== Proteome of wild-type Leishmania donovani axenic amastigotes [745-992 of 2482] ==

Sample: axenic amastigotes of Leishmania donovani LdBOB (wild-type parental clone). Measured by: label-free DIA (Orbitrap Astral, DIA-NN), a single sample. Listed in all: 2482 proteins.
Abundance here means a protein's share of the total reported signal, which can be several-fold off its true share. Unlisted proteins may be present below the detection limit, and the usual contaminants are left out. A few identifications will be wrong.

symbol	protein_name	amount (ppm)
CGC20_4385	40S ribosomal protein S7	230
LDBPK_366420	RanBD1 domain-containing protein	220
LDBPK_364230	Zinc carboxypeptidase, putative	220
LDBPK_220930	Dynein heavy chain, cytosolic, putative	220
CGC21_31125	Cyclic nucleotide-binding domain-containing protein	220
LDBPK_180350	ATP12 chaperone protein, putative	220
LDBPK_201600	TBC1 domain family member 20/GTPase, putative	220
CGC20_34735	Ribosomal L27e family protein	220
LDBPK_060690	Proteophosphoglycan ppg4	220
CGC21_2500	C-terminal topoisomerase domain family protein	220
CGC21_2030	Calcineurin-like phosphoesterase family protein	220
CGC21_6130	Flavocytochrome c family protein	220
LDBPK_342110	asparagine--tRNA ligase	220
CGC21_14705	Inosine triphosphate pyrophosphatase	220
LDBPK_180610	Zn-finger in Ran binding protein and others family protein	220
LDBPK_150170	Protein phosphatase 2C, putative	220
LDBPK_050390	Protein kinase, putative	220
CGC21_17655	Agmatinase-like protein	220
LDBPK_313210	Phosphoglycan beta 1,3 galactosyltransferase 5	220
CGC21_10055	ThiF family protein	220
CGC21_14555	Uncharacterized protein	220
LDBPK_271720	NUP-1 protein	220
CGC20_32680	60S acidic ribosomal protein P0	220
LDBPK_361460	Cilia- and flagella-associated protein 36	220
LDBPK_271900	Putative rRNA methyltransferase	220
LDBPK_292690	Uncharacterized protein	220
LDBPK_090380	ATP-dependent protease ATPase subunit HslU2	220
LDBPK_120020	PITH domain-containing protein	220
CGC20_35530	Rab1 small GTP-binding protein, putative	220
CGC20_35660	Ras family protein	220
LDBPK_130570	Peptidase M24 domain-containing protein	210
LDBPK_261590	Proline dehydrogenase	210
LDBPK_110470	Pumilio-repeat, RNA-binding protein, putative	210
CGC21_36930	Integral membrane protein	210
LDBPK_300990	DUF4139 domain-containing protein	210
CGC20_7380	histidine--tRNA ligase	210
CGC20_22030	Hypothetical_protein_conserved	210
LDBPK_262690	BRCT domain-containing protein	210
CGC21_14415	Serine/threonine-protein phosphatase PGAM5, mitochondrial	210
LDBPK_070380	Uncharacterized protein	210
LDBPK_191590	Inosine-5'-monophosphate dehydrogenase	210
CGC21_25455	CS domain containing protein, putative	210
CGC21_5510	Delta-12 fatty acid desaturase	210
CGC21_23945	coproporphyrinogen oxidase	210
LDBPK_212030	Hypothetical_protein_conserved	210
CGC20_6180	MORN repeat family protein	210
CGC20_18750	Cytochrome b5-like Heme/Steroid binding domain containing protein, putative	210
CGC20_27980	Snf7 family protein	210
LDBPK_140970	Glutathione synthetase	210
CGC20_28165	Small acidic protein	210
CGC21_20495	Uncharacterized protein	210
LDBPK_261040	RRM domain-containing protein	210
CGC20_28790	Choline transporter-like protein	210
CGC21_2820	DnaJ domain family protein	210
CGC21_21015	200 kDa antigen p200	210
LDBPK_291000	LETM1 and EF-hand domain-containing protein 1, putative	210
CGC21_36560	Uncharacterized protein	210
CGC21_20025	phenylalanine--tRNA ligase	210
LDBPK_120255	cysteine--tRNA ligase	200
LDBPK_040390	Uncharacterized protein	200
CGC20_35465	Glycosyl hydrolase-like protein	200
CGC20_30050	Replication Factor A 28 kDa subunit, putative	200
CGC21_27030	Transmembrane 9 superfamily member	200
LDBPK_355080	SPRY domain/HECT-domain (Ubiquitin-transferase)	200
LDBPK_171530	Zinc-finger protein ZPR1, putative	200
LDBPK_070690	Uncharacterized protein	200
CGC21_14970	Kinesin motor domain family protein	200
LDBPK_120800	Uncharacterized protein	200
CGC21_4610	Uncharacterized protein	200
LDBPK_290630	C2H2-type domain-containing protein	200
CGC21_14130	Uncharacterized protein	200
LDBPK_100110	C2 NT-type domain-containing protein	200
LDBPK_242270	Basal body component, putative	200
CGC20_6615	ADP-ribosylation factor family protein	200
CGC20_10895	Hypothetical_protein_conserved	200
CGC21_6185	Uncharacterized protein	200
LDBPK_280980	Ribonucleoside-diphosphate reductase	200
CGC20_19800	NTF2-related export protein	200
CGC21_0745	Uncharacterized protein	200
LDBPK_262510	GRIP domain-containing protein	200
LDBPK_341020	Amastin-like surface protein, putative	200
CGC20_33720	RNA binding protein, putative	200
CGC20_13025	Threonylcarbamoyl-AMP synthase	200
LDBPK_360800	Zinc finger protein family member, putative	200
LDBPK_044280	Uncharacterized protein	200
LDBPK_010470	nicotinamidase	200
CGC21_5755	FAM13A-like domain-containing protein	200
CGC20_37650	Ysine decarboxylase-like protein	200
CGC21_16745	Notchless homolog, putative	200
CGC20_26580	Protein transport protein Sec24C, putative	200
LDBPK_241550	WD_domain_G-beta_repeat_putative/Pfam:PF00400	200
CGC21_23790	Integral membrane protein	200
CGC20_37810	Phenazine biosynthesis-like family protein	190
LDBPK_300640	Ribosome biogenesis regulatory protein	190
LDBPK_353250	RNA-binding protein, putative	190
LDBPK_070910	Flavoprotein subunit-like protein	190
LDBPK_120330	PUM-HD domain-containing protein	190
LDBPK_040820	Peptide deformylase	190
CGC21_34080	PCI domain family protein	190
LDBPK_363930	Large ribosomal subunit protein eL34	190
LDBPK_151170	Cyclic nucleotide-binding domain containing protein, putative	190
DHCH1	C-1-tetrahydrofolate synthase, cytoplasmic, putative	190
CGC20_20775	60S ribosomal protein L21, putative	190
CGC21_0965	Nucleobase transporter	190
LDBPK_211480	Guanine nucleotide-binding protein subunit beta-like protein	190
CGC20_24810	ATPase associated with various cellular activities (AAA) family protein	190
CGC21_14590	Uncharacterized protein	190
LDBPK_364240	Tetratricopeptide SHNi-TPR domain-containing protein	190
LDBPK_211870	non-specific serine/threonine protein kinase	190
LDBPK_320410	Probable eukaryotic initiation factor 4A	190
CGC20_28490	Hypothetical_protein_conserved	190
LDBPK_352080	Calcium_motive_p-type_ATPase_putative/GeneDB:LmjF.35.2080	190
LDBPK_221170	Flagellar attachment zone protein 1 conserved domain-containing protein	190
LDBPK_190010	t-SNARE coiled-coil homology domain-containing protein	190
CGC20_9190	Hypothetical_protein_conserved	190
EIF6	Eukaryotic translation initiation factor 6	190
CGC21_29500	MORN repeat family protein	190
LDBPK_070980	Uncharacterized protein	190
CGC21_4660	Amastin surface glycofamily protein	190
LDBPK_331380	Pre-mRNA-splicing factor CWC15	190
LDBPK_120105	ornithine decarboxylase	190
LDBPK_340550	Ch34 protein	190
CGC21_27475	Serine/threonine-protein phosphatase	190
CGC21_25580	WD domain, G-beta repeat family protein	190
LDBPK_311420	LSD1 zinc finger containing protein, putative	190
CGC21_11120	3,2-trans-enoyl-CoA isomerase, mitochondrial, putative	180
LDBPK_260440	Uncharacterized protein	180
CGC20_5045	Hypothetical_protein_conserved	180
CGC21_11110	Uncharacterized protein	180
CGC20_16100	Alanine--tRNA ligase	180
CGC21_7640	PIH1 domain-containing protein 1	180
CGC21_28595	DUF4139 domain-containing protein	180
CGC21_2565	GRAM domain containing protein, putative	180
LDBPK_301030	p22 protein, putative	180
LDBPK_351440	60S ribosomal protein L2, putative	180
CGC21_1975	Calcineurin-like phosphoesterase family protein	180
LDBPK_110410	Ribosome biogenesis protein BOP1 homolog	180
LDBPK_181600	Noc2p_family_putative/Pfam:PF03715	180
LDBPK_361920	ATP-dependent RNA helicase	180
LDBPK_151230	Nucleoside transporter 1, putative	180
CGC21_32785	DNA primase	180
LDBPK_080570	Eukaryotic translation initiation factor 2 beta subunit, putative	180
CGC21_22475	X-Pro dipeptidyl-peptidase (S15 family) protein	180
LDBPK_320020	Nuclear_segregation_protein_putative/GeneDB:LmjF. 32.0020	180
CGC20_35415	AAA domain (Cdc48 subfamily) protein	180
CGC21_3795	Peptidase T	180
LDBPK_151340	MIF4G domain-containing protein	180
LDBPK_231280	Scavenger mRNA decapping enzyme C-term binding/HIT domain containing protein, putative	180
CGC20_34820	SNAP protein, putative	180
CGC20_10475	Nucleolar GTP-binding protein 1	180
LDBPK_351350	Iron-sulfur assembly protein 2, putative	180
CGC20_35015	T-complex protein 1 subunit alpha	180
LDBPK_040810	BRCT domain-containing protein	180
CGC20_34615	Hypothetical_protein_conserved	180
LDBPK_120720	PDZ domain-containing protein	180
LDBPK_363840	NUDIX hydrolase 3, putative	180
LDBPK_361040	40S ribosomal protein S10, putative	180
LDBPK_354230	Non-canonical E2 ubiquitin-conjugating enzyme C-terminal domain-containing protein	180
CGC21_18265	Histidine phosphatase (Branch 1) family protein	180
LDBPK_170130	adenylate cyclase	180
LDBPK_150050	NADH-cytochrome b5 reductase	180
CGC21_27750	RNA polymerase Rpb4 family protein	180
CGC21_13165	Clathrin heavy chain	180
CGC21_16610	STOP axonemal protein, putative	180
LDBPK_100140	Uncharacterized protein	180
CGC21_29480	Putative HEAT repeat protein family protein	180
CGC21_33555	Uncharacterized protein	180
LDBPK_340010	Short chain dehydrogenase/Enoyl-(Acyl carrier protein) reductase, putative	180
LDBPK_181130	AN1-like Zinc finger containing protein, putative	180
LDBPK_090900	Ras family protein-like protein	180
LDBPK_230580	Acetyl-coenzyme A synthetase	170
LDBPK_303480	Protein mkt1, putative	170
CGC20_28020	MORN repeat family protein	170
CGC20_26685	Cytochrome c oxidase VII, putative	170
CGC21_0575	ASCH domain family protein	170
CGC20_7260	Adenosine kinase	170
CGC21_5870	60S ribosomal protein L18a	170
LSM4	U6 snRNA-associated Sm-like protein LSm4	170
CGC20_38965	Hypothetical_protein_conserved	170
CGC20_24965	Rab GDP dissociation inhibitor	170
LDBPK_101280	Flagellar protofilament ribbon protein-like protein	170
CGC21_28360	Acetylornithine deacetylase (ArgE)	170
CGC20_12400	3-oxoacyl-(Acyl-carrier protein) reductase, putative	170
CGC21_25935	SBDS protein C-terminal domain family protein	170
CGC21_22085	Cilia- and flagella-associated protein 52	170
LDBPK_283230	Uncharacterized protein	170
CGC21_38830	CCT-theta	170
CGC20_21215	RNA binding protein, putative	170
LDBPK_361560	Uncharacterized protein	170
LDBPK_351100	KRI1-like family/KRI1-like family C-terminal, putative	170
LDBPK_355000	C3H1-type domain-containing protein	170
CGC20_9015	Core histone H2A/H2B/H3/H4 family protein	170
CGC20_39495	Tubulin-specific chaperone, putative	170
CGC21_11480	Uncharacterized protein	170
CGC21_28645	Dynamin central region family protein	170
CGC20_39550	DnaJ domain containing protein, putative	170
CGC21_19630	Glycylpeptide N-tetradecanoyltransferase	170
DHO	Amidohydrolase family protein	170
LDBPK_330870	2,4-dienoyl-coa reductase fadh1, putative	170
LDBPK_300590	Spliceosome-associated protein, putative	170
CGC21_33705	T-complex protein 1 subunit zeta	170
LDBPK_140810	Uncharacterized protein	170
CGC21_18195	Arginine N-methyltransferase-like protein	170
CGC20_29020	Hypothetical_protein_conserved	170
LDBPK_231460	T-complex protein 1 subunit gamma	170
LDBPK_080010	Structural maintenance of chromosomes protein	170
LDBPK_240600	Uncharacterized protein	170
LDBPK_161260	REH2 DRSM domain-containing protein	170
LDBPK_210920	Plectin	170
LDBPK_110150	Uncharacterized protein	170
LDBPK_354990	Uncharacterized protein	170
LDBPK_110610	CCHC-type domain-containing protein	170
LDBPK_050850	Zinc-finger of a C2HC-type family protein	170
LDBPK_332870	MRB1-associated protein	170
LDBPK_201150	DNAj-like protein	170
CGC21_16025	Malic enzyme, NAD binding domain family protein	170
CGC20_39615	NAD(P)-binding Rossmann-like domain family protein	170
CGC20_7920	Hypothetical_protein_conserved	170
LDBPK_352510	Ribosomal RNA-processing protein 7 C-terminal domain-containing protein	170
CGC20_1435	VIT family protein	170
LDBPK_241420	Uncharacterized protein	170
CGC21_1720	60S acidic ribosomal protein, putative	170
CGC20_24075	V-type proton ATPase subunit	160
CGC21_0125	Dpy-30 motif family protein	160
CGC21_22165	phenylalanine 4-monooxygenase	160
CGC20_18710	Prolyl endopeptidase	160
LDBPK_290280	Uncharacterized protein	160
CGC20_29870	Leucine carboxyl methyltransferase 1	160
CGC21_33925	Cilia- and flagella-associated protein 20	160
LDBPK_080520	Ribose-phosphate pyrophosphokinase, putative	160
CGC20_13895	Saccharopine dehydrogenase family protein	160
CGC21_32090	3-hydroxyacyl-CoA dehydrogenase, NAD binding domain family protein	160
LDBPK_321290	ADP-ribosylation factor GTPase activating protein 1, putative	160
LDBPK_330700	Uncharacterized protein	160
LDBPK_353030	Chaperone protein DNAj, putative	160
CGC20_7995	Hypothetical_protein_conserved	160
LDBPK_030670	DEAD/DEAH box helicase/Type III restriction enzyme, res subunit, putative	160
CGC21_6740	Fumarylacetoacetate (FAA) hydrolase family protein	160
CGC20_36815	LSM domain-containing protein	160
CGC21_21655	Histone H2B	160
CGC20_6535	formate--tetrahydrofolate ligase	160
CGC20_18860	Ubiquitin fusion degradation protein UFD1 family protein	160
GMPR	GMP reductase	160
LDBPK_100740	HEAT repeat family protein	160
LDBPK_110820	Hypothetical_protein_conserved	160
LDBPK_300310	Uncharacterized protein	160
CGC20_35450	Glycosyl hydrolase-like protein	160
LDBPK_312650	Ubiquinol-cytochrome-c reductase-like protein	160